# DG 20:0_20:1

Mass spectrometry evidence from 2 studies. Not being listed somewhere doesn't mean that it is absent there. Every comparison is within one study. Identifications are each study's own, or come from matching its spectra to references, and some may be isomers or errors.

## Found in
  liver (Mus musculus) — 1 study
  liver tumor (Mus musculus) — 1 study

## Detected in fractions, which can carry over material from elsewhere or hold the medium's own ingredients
  SH-SY5Y cells, endolysosomes (Homo sapiens) — 1 study